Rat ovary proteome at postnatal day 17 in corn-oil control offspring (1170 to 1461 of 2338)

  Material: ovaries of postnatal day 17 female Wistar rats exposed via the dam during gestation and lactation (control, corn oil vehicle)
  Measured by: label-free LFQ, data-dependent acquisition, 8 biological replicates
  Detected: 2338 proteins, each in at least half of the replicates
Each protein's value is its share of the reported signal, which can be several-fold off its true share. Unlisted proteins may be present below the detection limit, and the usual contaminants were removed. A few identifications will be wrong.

| gene | name | amount (ppm) | found in |
| --- | --- | --- | --- |
| Psip1 | PC4 and SFRS1-interacting protein | 70 | 8/8 |
| Sfn | Stratifin | 70 | 8/8 |
| Cpsf6 | Cleavage and polyadenylation specificity factor subunit 6 | 70 | 8/8 |
| Hdhd3 |  | 70 | 8/8 |
| Cttn | Src substrate cortactin | 69 | 8/8 |
| Sec23ip | SEC23-interacting protein | 69 | 8/8 |
| Acads | Short-chain specific acyl-CoA dehydrogenase, mitochondrial | 69 | 8/8 |
| Lman2 | Lman2 protein | 69 | 8/8 |
| Trim25 | E3 ubiquitin/ISG15 ligase TRIM25 | 69 | 8/8 |
| Jup | Junction plakoglobin | 68 | 8/8 |
| Myef2 | Myelin expression factor 2 | 68 | 8/8 |
| Cfi | Complement factor I | 68 | 8/8 |
| Dap3 | Small ribosomal subunit protein mS29 | 68 | 8/8 |
| Map1 | T-kininogen 1 | 68 | 8/8 |
| Rprd1b | Regulation of nuclear pre-mRNA domain-containing protein | 67 | 8/8 |
| Prpf31 | U4/U6 small nuclear ribonucleoprotein Prp31 | 67 | 8/8 |
| Stat5b | Signal transducer and activator of transcription 5B | 67 | 8/8 |
| Yars1 | Tyrosine--tRNA ligase, cytoplasmic | 67 | 8/8 |
| Tubg1 | Tubulin gamma-1 chain | 67 | 8/8 |
| Cbx1 | Chromobox 1 | 67 | 8/8 |
| Rps10 | Small ribosomal subunit protein eS10 | 67 | 8/8 |
| Pxdn |  | 67 | 8/8 |
| Aimp1 | Aminoacyl tRNA synthetase complex-interacting multifunctional protein 1 | 67 | 8/8 |
| Ide | Insulin-degrading enzyme | 67 | 8/8 |
| Anxa7 | Annexin | 67 | 8/8 |
| Srp68 | Signal recognition particle subunit SRP68 | 67 | 8/8 |
| Krt8 | Keratin, type II cytoskeletal 8 | 67 | 8/8 |
| Sec24d | SEC24 homolog D, COPII coat complex component | 66 | 8/8 |
| Cul4a | Cullin-4A | 66 | 8/8 |
| Mtch1 | Mitochondrial carrier homolog 1 | 66 | 8/8 |
| Acsl1 | Long-chain-fatty-acid--CoA ligase 1 | 66 | 7/8 |
| Mcm5 | DNA replication licensing factor MCM5 | 66 | 8/8 |
| Lman1 | Protein ERGIC-53 | 66 | 8/8 |
| Pgp | Glycerol-3-phosphate phosphatase | 66 | 8/8 |
| Camk2d | Calcium/calmodulin-dependent protein kinase type II subunit delta | 66 | 8/8 |
| Actg2 | Actin, gamma-enteric smooth muscle | 66 | 8/8 |
| Nampt | Nicotinamide phosphoribosyltransferase | 65 | 8/8 |
| Tmed2 | Transmembrane emp24 domain-containing protein 2 | 65 | 8/8 |
| Metap1 | Methionine aminopeptidase 1 | 65 | 8/8 |
| Fam114a1 | Family with sequence similarity 114, member A1 | 65 | 8/8 |
| Ndufb9 | NADH dehydrogenase [ubiquinone] 1 beta subcomplex subunit 9 | 64 | 8/8 |
| Cops5 | COP9 signalosome complex subunit 5 | 64 | 8/8 |
| Lgals3bp | Galectin-3-binding protein | 64 | 8/8 |
| Lsm8 |  | 64 | 8/8 |
| Eloc | Elongin-C | 64 | 8/8 |
| Stk24 | Serine/threonine-protein kinase 24 | 63 | 8/8 |
| Hpcal1 | Hippocalcin-like protein 1 | 63 | 8/8 |
| Cnn2 | Calponin | 63 | 8/8 |
| Coro1c | Coronin | 63 | 8/8 |
| Ssbp1 | Single-stranded DNA-binding protein, mitochondrial | 63 | 8/8 |
| Rrm1 | Ribonucleoside-diphosphate reductase | 62 | 8/8 |
| Sec24c | SEC24 homolog C, COPII coat complex component | 62 | 8/8 |
| Fetub | Fetuin-B | 62 | 8/8 |
| Tsfm | Elongation factor Ts, mitochondrial | 62 | 8/8 |
| Arfgap2 | ADP-ribosylation factor GTPase-activating protein 2 | 62 | 8/8 |
| Ctsz | Cathepsin Z | 62 | 8/8 |
| Pgrmc1 | Membrane-associated progesterone receptor component 1 | 62 | 8/8 |
| Mta3 |  | 62 | 8/8 |
| Idh3B | Isocitrate dehydrogenase [NAD] subunit beta, mitochondrial | 62 | 8/8 |
| Hspa1b/Hspa1a | Heat shock 70 kDa protein 1B | 61 | 8/8 |
| Npm3 | Nucleoplasmin-3 | 61 | 8/8 |
| Osbp | Oxysterol-binding protein | 61 | 8/8 |
| Apeh | Acylamino-acid-releasing enzyme | 61 | 8/8 |
| Carm1 | Histone-arginine methyltransferase CARM1 | 61 | 8/8 |
| Grhpr | Glyoxylate reductase/hydroxypyruvate reductase | 61 | 8/8 |
| Prpsap1 | Phosphoribosyl pyrophosphate synthase-associated protein 1 | 60 | 8/8 |
| Arf6 | ADP-ribosylation factor 6 | 60 | 8/8 |
| Rangap1 | RAN GTPase activating protein 1 | 60 | 8/8 |
| Dpt | Dermatopontin | 60 | 8/8 |
| Manf | Mesencephalic astrocyte-derived neurotrophic factor | 60 | 8/8 |
| Adss | Adenylosuccinate synthetase isozyme 2 | 60 | 8/8 |
| Hsd17b12 | Very-long-chain 3-oxoacyl-CoA reductase | 59 | 8/8 |
| Fam98a | Protein FAM98A | 59 | 8/8 |
| Anp32e | Acidic leucine-rich nuclear phosphoprotein 32 family member E | 59 | 8/8 |
| Fhl1 | Four and a half LIM domains protein 1 | 59 | 8/8 |
| Ppp2r5d | Serine/threonine-protein phosphatase 2A 56 kDa regulatory subunit | 59 | 8/8 |
| Golph3 | Golgi phosphoprotein 3 | 58 | 8/8 |
| Tspo | Translocator protein | 58 | 8/8 |
| Cpne3 | Copine 3 | 58 | 8/8 |
| Agk | Acylglycerol kinase, mitochondrial | 58 | 8/8 |
| Mpc1 | Mitochondrial pyruvate carrier 1 | 58 | 8/8 |
| Oas1a | 2'-5'-oligoadenylate synthase 1A | 58 | 8/8 |
| Glipr2 | GLI pathogenesis-related 2 | 58 | 7/8 |
| Plaa | Phospholipase A-2-activating protein | 57 | 8/8 |
| Rnpep | Aminopeptidase B | 57 | 8/8 |
| P20759 | Ig gamma-1 chain C region | 57 | 8/8 |
| Lmcd1 | LIM and cysteine-rich domains protein 1 | 57 | 8/8 |
| Fkbp5 |  | 57 | 8/8 |
| Cstf2t |  | 57 | 8/8 |
| Cops3 | COP9 signalosome complex subunit 3 | 57 | 8/8 |
| Mtx2 | Metaxin 2 | 57 | 8/8 |
| Pdxdc1 | Pyridoxal-dependent decarboxylase domain-containing protein 1 | 57 | 8/8 |
| Etf1 | Eukaryotic peptide chain release factor subunit 1 | 57 | 8/8 |
| Gclm | Glutamate--cysteine ligase regulatory subunit | 57 | 8/8 |
| Ugp2 | UTP--glucose-1-phosphate uridylyltransferase | 57 | 8/8 |
| Capg | Macrophage-capping protein | 56 | 8/8 |
| Usp9x | Ubiquitin carboxyl-terminal hydrolase | 56 | 8/8 |
| Hexa | Beta-hexosaminidase subunit alpha | 56 | 8/8 |
| Thumpd1 | THUMP domain-containing protein 1 | 56 | 8/8 |
| Arap1 | Arf-GAP with Rho-GAP domain, ANK repeat and PH domain-containing protein 1 | 56 | 8/8 |
| Pspc1 | Paraspeckle component 1 | 56 | 8/8 |
| Hmgb3 | High mobility group protein B3 | 55 | 8/8 |
| Qdpr | Dihydropteridine reductase | 55 | 8/8 |
| Nup37 | Nucleoporin Nup37 | 55 | 7/8 |
| Crip2 | Cysteine-rich protein 2 | 55 | 8/8 |
| Snx1 | Sorting nexin-1 | 55 | 8/8 |
| Maged2 | Melanoma-associated antigen D1 | 55 | 8/8 |
| Rnaseh2c | Ribonuclease H2, subunit C | 55 | 8/8 |
| Ndufs4 | NADH dehydrogenase [ubiquinone] iron-sulfur protein 4, mitochondrial | 55 | 8/8 |
| Polr2e | DNA-directed RNA polymerases I, II, and III subunit RPABC1 | 55 | 8/8 |
| Dlst | Dihydrolipoyllysine-residue succinyltransferase component of 2-oxoglutarate dehydrogenase complex, mitochondrial | 55 | 8/8 |
| Csnk2a2 | Casein kinase II subunit alpha | 55 | 8/8 |
| Nudt2 | Bis(5'-nucleosyl)-tetraphosphatase [asymmetrical] | 55 | 8/8 |
| Eif4e2 |  | 55 | 8/8 |
| Lsm7 |  | 55 | 8/8 |
| Hibch | 3-hydroxyisobutyryl-CoA hydrolase, mitochondrial | 55 | 8/8 |
| Sfr1 | Swi5-dependent recombination DNA repair protein 1 homolog | 54 | 8/8 |
| Samm50 | Sorting and assembly machinery component 50 homolog | 54 | 8/8 |
| Pitpna | Phosphatidylinositol transfer protein alpha isoform | 54 | 8/8 |
| Raly | RALY heterogeneous nuclear ribonucleoprotein | 54 | 8/8 |
| Plod1 | Procollagen-lysine,2-oxoglutarate 5-dioxygenase 1 | 54 | 8/8 |
| Lamp2 | Lysosome-associated membrane glycoprotein 2 | 54 | 8/8 |
| S100b | Protein S100-B | 54 | 8/8 |
| Dab2 | Disabled homolog 2 | 54 | 8/8 |
| Mtap | S-methyl-5-thioadenosine phosphorylase | 54 | 8/8 |
| Cndp2 | Cytosolic non-specific dipeptidase | 54 | 8/8 |
| Pdk3 |  | 54 | 8/8 |
| Sar1b | Small COPII coat GTPase SAR1B | 53 | 8/8 |
| Ciapin1 | Anamorsin | 53 | 8/8 |
| Q5U2Q3 | Ester hydrolase C11orf54 homolog | 53 | 8/8 |
| Aoc3 | Amine oxidase [copper-containing] 3 | 53 | 8/8 |
| Dynlrb1 | Dynein light chain roadblock-type 1 | 53 | 8/8 |
| Slc25a30 | Kidney mitochondrial carrier protein 1 | 53 | 8/8 |
| Hgs | Hepatocyte growth factor-regulated tyrosine kinase substrate | 53 | 8/8 |
| Amh | Muellerian-inhibiting factor | 53 | 8/8 |
| Fmod | Fibromodulin | 53 | 8/8 |
| Blvra | Biliverdin reductase A | 53 | 8/8 |
| Dnajc9 | DnaJ homolog subfamily C member 9 | 53 | 8/8 |
| Nup155 | Nuclear pore complex protein Nup155 | 53 | 8/8 |
| Fdps | Farnesyl pyrophosphate synthase | 52 | 8/8 |
| Snx12 | Sorting nexin 12 | 52 | 8/8 |
| Apoo | MICOS complex subunit | 52 | 8/8 |
| Hdac6 | Protein deacetylase HDAC6 | 52 | 8/8 |
| Atp6v1e1 | V-type proton ATPase subunit E 1 | 52 | 6/8 |
| Timm23 | Mitochondrial import inner membrane translocase subunit Tim23 | 52 | 8/8 |
| Pqbp1 | Polyglutamine-binding protein 1 | 52 | 7/8 |
| Adprs | ADP-ribosylhydrolase ARH3 | 52 | 8/8 |
| Srp72 | Signal recognition particle subunit SRP72 | 52 | 8/8 |
| Ecpas | Ecm29 proteasome adaptor and scaffold | 52 | 8/8 |
| Ftl1 | Ferritin light chain 1 | 52 | 8/8 |
| Emc1 | ER membrane protein complex subunit 1 | 52 | 8/8 |
| Bckdhb | 2-oxoisovalerate dehydrogenase subunit beta, mitochondrial | 52 | 8/8 |
| Tp53rkb | non-specific serine/threonine protein kinase | 52 | 8/8 |
| Glod4 | Glyoxalase domain-containing protein 4 | 51 | 8/8 |
| Cdc37 | Hsp90 co-chaperone Cdc37 | 51 | 8/8 |
| Ufl1 | E3 UFM1-protein ligase 1 | 51 | 8/8 |
| Actr1b | Beta-centractin | 51 | 8/8 |
| Dnajc11 |  | 51 | 8/8 |
| Vom2r57 | G-protein coupled receptors family 3 profile domain-containing protein | 51 | 8/8 |
| Iars2 | isoleucine--tRNA ligase | 51 | 8/8 |
| Foxl2 |  | 51 | 8/8 |
| Pccb | Propionyl-CoA carboxylase beta chain, mitochondrial | 51 | 8/8 |
| Wasf1 | Actin-binding protein WASF1 | 51 | 8/8 |
| Lamp1 | Lysosome-associated membrane glycoprotein 1 | 51 | 8/8 |
| Copz1 | Coatomer subunit zeta | 51 | 8/8 |
| Pds5b | Sister chromatid cohesion protein PDS5 homolog B | 51 | 8/8 |
| Eif1ax | Eukaryotic translation initiation factor 4C | 50 | 8/8 |
| LOC501282 |  | 50 | 8/8 |
| Memo1 | Protein MEMO1 | 50 | 8/8 |
| Fen1 | Flap endonuclease 1 | 50 | 8/8 |
| Maob | Amine oxidase [flavin-containing] B | 50 | 8/8 |
| Pdcd5 | Programmed cell death protein 5 | 49 | 8/8 |
| Lcp1 | Lymphocyte cytosolic protein 1 | 49 | 8/8 |
| Colgalt1 |  | 49 | 8/8 |
| Npl | N-acetylneuraminate lyase | 49 | 8/8 |
| Comtd1 | Catechol-O-methyltransferase domain containing 1 | 49 | 8/8 |
| Ap2a1 | AP-2 complex subunit alpha | 49 | 8/8 |
| Cygb | Cytoglobin | 49 | 8/8 |
| Uhrf1 | E3 ubiquitin-protein ligase UHRF1 | 49 | 8/8 |
| Atxn10 | Ataxin-10 | 49 | 8/8 |
| Hmgcl | Hydroxymethylglutaryl-CoA lyase, mitochondrial | 49 | 8/8 |
| Picalm | Phosphatidylinositol-binding clathrin assembly protein | 49 | 8/8 |
| Aldh3a2 | Aldehyde dehydrogenase family 3 member A2 | 49 | 8/8 |
| Nup133 | Nuclear pore complex protein Nup133 | 49 | 8/8 |
| Gbe1 |  | 49 | 8/8 |
| Eif4g2 |  | 49 | 8/8 |
| Coro7 | Coronin-7 | 49 | 8/8 |
| Gpc4 | Glypican 4 | 49 | 8/8 |
| Rpa3 | Replication protein A3 | 48 | 8/8 |
| Dnaja3 | DnaJ heat shock protein family (Hsp40) member A3 | 48 | 8/8 |
| Eif6 | Eukaryotic translation initiation factor 6 | 48 | 8/8 |
| Kpna2 | Importin subunit alpha | 48 | 8/8 |
| Ckap5 | Cytoskeleton-associated protein 5 | 48 | 8/8 |
| Dnmt1 | DNA (cytosine-5)-methyltransferase 1 | 48 | 8/8 |
| Timm50 | Mitochondrial import inner membrane translocase subunit TIM50 | 48 | 8/8 |
| Nhp2 |  | 48 | 8/8 |
| Stmn1 | Stathmin | 48 | 7/8 |
| Pdcd6 | Programmed cell death protein 6 | 48 | 8/8 |
| Psat1 | Phosphoserine aminotransferase | 48 | 8/8 |
| Krt19 | Keratin, type I cytoskeletal 19 | 48 | 8/8 |
| Csnk2b | Casein kinase II subunit beta | 47 | 8/8 |
| Emilin1 | Elastin microfibril interfacer 1 | 47 | 8/8 |
| Bckdha | 2-oxoisovalerate dehydrogenase subunit alpha, mitochondrial | 47 | 8/8 |
| Arhgap17 | Rho GTPase-activating protein 17 | 47 | 8/8 |
| P3h3 | procollagen-proline 3-dioxygenase | 47 | 8/8 |
| Cab39 | Calcium binding protein 39 | 47 | 8/8 |
| Etfdh | Electron transfer flavoprotein-ubiquinone oxidoreductase, mitochondrial | 47 | 8/8 |
| Arg2 | Arginase-2, mitochondrial | 47 | 8/8 |
| Snx6 | Sorting nexin | 47 | 8/8 |
| Eci3 | Enoyl-CoA delta isomerase 2 | 46 | 8/8 |
| Eif2s2 |  | 46 | 8/8 |
| Zbed3 | Zinc finger, BED-type containing 3 | 46 | 8/8 |
| Itga6 | Integrin subunit alpha 6 | 46 | 8/8 |
| Crkl | Crk-like protein | 46 | 8/8 |
| Mtarc2 | Mitochondrial amidoxime reducing component 2 | 46 | 8/8 |
| Gphn | Gephyrin | 46 | 8/8 |
| Gm2a | GM2 ganglioside activator | 46 | 8/8 |
| Prkar2a | cAMP-dependent protein kinase type II-alpha regulatory subunit | 46 | 8/8 |
| Esyt1 | Extended synaptotagmin-1 | 46 | 8/8 |
| Rps6ka3 | Ribosomal protein S6 kinase | 46 | 8/8 |
| Rcn2 | Reticulocalbin-2 | 46 | 8/8 |
| Nudt5 | ADP-sugar pyrophosphatase | 46 | 8/8 |
| Papss1 | 3'-phosphoadenosine 5'-phosphosulfate synthase 1 | 46 | 8/8 |
| Tfg | RCG52996, isoform CRA_a | 45 | 8/8 |
| Lama2 | Laminin subunit alpha 2 | 45 | 8/8 |
| Twf1 | Twinfilin-1 | 45 | 8/8 |
| Utrn | Utrophin | 45 | 8/8 |
| Capn1 | Calpain-1 catalytic subunit | 45 | 8/8 |
| Srsf10 | Serine/arginine-rich splicing factor 10 | 45 | 8/8 |
| Nup205 | Nucleoporin 205 | 45 | 8/8 |
| Plcg1 | 1-phosphatidylinositol 4,5-bisphosphate phosphodiesterase gamma-1 | 45 | 8/8 |
| Myh11 | Myosin-11 | 45 | 8/8 |
| Mcpt1 | Mast cell protease 1 | 45 | 8/8 |
| Tmed7 | Transmembrane emp24 domain-containing protein 7 | 45 | 8/8 |
| Klc1 | Kinesin light chain 1 | 45 | 8/8 |
| Cluh | Clustered mitochondria protein homolog | 45 | 8/8 |
| Phpt1 |  | 45 | 8/8 |
| Lsm2 |  | 45 | 8/8 |
| Fbn2 | Fibrillin-2 | 44 | 8/8 |
| Ndufa12 | NADH dehydrogenase [ubiquinone] 1 alpha subcomplex subunit 12 | 44 | 8/8 |
| Ice2 | Interactor of little elongation complex ELL subunit 2 | 44 | 8/8 |
| Slc25a24 | Mitochondrial adenyl nucleotide antiporter SLC25A24 | 44 | 8/8 |
| Cyb5b | Cytochrome b5 type B | 44 | 8/8 |
| Cstf3 | Cleavage stimulation factor subunit 3 | 44 | 8/8 |
| Eif1a | Eukaryotic translation initiation factor 1A | 44 | 8/8 |
| Cul3 | Cullin-3 | 44 | 8/8 |
| Hyi | Hydroxypyruvate isomerase | 44 | 8/8 |
| Ubxn4 | UBX domain-containing protein 4 | 43 | 8/8 |
| Elp3 | Elongator complex protein 3 | 43 | 8/8 |
| Ndufv2 | NADH dehydrogenase [ubiquinone] flavoprotein 2, mitochondrial | 43 | 8/8 |
| Ppp1r7 | Protein phosphatase 1 regulatory subunit 7 | 43 | 8/8 |
| Sec24a | SEC24 homolog A, COPII coat complex component | 43 | 8/8 |
| Ndufa5 | NADH dehydrogenase [ubiquinone] 1 alpha subcomplex subunit 5 | 43 | 8/8 |
| Sord | Sorbitol dehydrogenase | 43 | 8/8 |
| Pfdn6 | Prefoldin subunit 6 | 43 | 8/8 |
| Apcs | Serum amyloid P-component | 43 | 8/8 |
| Adh1 | Alcohol dehydrogenase 1 | 43 | 7/8 |
| Tefm | Transcription elongation factor, mitochondrial | 43 | 8/8 |
| Asns | Asparagine synthetase [glutamine-hydrolyzing] | 42 | 8/8 |
| Tsnax | Translin-associated protein X | 42 | 8/8 |
| Myg1 | MYG1 exonuclease | 42 | 8/8 |
| Comt | Catechol O-methyltransferase | 42 | 8/8 |
| Dpm1 | Dolichol-phosphate mannosyltransferase subunit 1 | 42 | 8/8 |
| Poglut1 | Protein O-glucosyltransferase 1 | 42 | 8/8 |
| Sub1 | Activated RNA polymerase II transcriptional coactivator p15 | 42 | 8/8 |
| Pcmt1 | Protein-L-isoaspartate(D-aspartate) O-methyltransferase | 42 | 8/8 |
| Rbm15 | RNA-binding protein 15 | 42 | 8/8 |
| Actbl2 | Actin, beta-like 2 | 42 | 8/8 |
| Ubqln2 | Ubiquilin 2 | 41 | 8/8 |
| Mccc2 | Methylcrotonoyl-CoA carboxylase beta chain, mitochondrial | 41 | 8/8 |
| Wdr5 | WD repeat-containing protein 5 | 41 | 8/8 |
| Aga | N(4)-(Beta-N-acetylglucosaminyl)-L-asparaginase | 41 | 8/8 |
| Cdv3 | Protein CDV3 homolog | 41 | 8/8 |
| Lmnb2 | Lamin B2 | 41 | 8/8 |
| Ddc | Aromatic-L-amino-acid decarboxylase | 41 | 8/8 |
| Akt1 | RAC-alpha serine/threonine-protein kinase | 41 | 8/8 |
| Csrp2 | Cysteine and glycine-rich protein 2 | 41 | 8/8 |
| Thbs1 |  | 41 | 8/8 |
| Fbxo6 | F-box only protein 6 | 41 | 8/8 |
| Sugt1 | Protein SGT1 homolog | 40 | 8/8 |
| Fut11 | GDP-fucose protein O-fucosyltransferase 4 | 40 | 8/8 |
| Prpsap2 | Phosphoribosyl pyrophosphate synthase-associated protein 2 | 40 | 8/8 |
| Igfbp7 | Insulin-like growth factor binding protein 7 | 40 | 8/8 |
| Cdk4 | Cyclin-dependent kinase 4 | 40 | 8/8 |
| Lamb2 | Laminin subunit beta-2 | 40 | 8/8 |
| Snx3 | Sorting nexin-3 | 40 | 8/8 |
| Dnajb11 | DnaJ homolog subfamily B member 11 | 40 | 8/8 |
| Napa | Alpha-soluble NSF attachment protein | 40 | 8/8 |
| Galk2 | N-acetylgalactosamine kinase | 40 | 8/8 |
| Gpd1l | Glycerol-3-phosphate dehydrogenase | 40 | 8/8 |
| Tcea1 | Transcription elongation factor A protein 1 | 40 | 8/8 |
| Calu |  | 40 | 8/8 |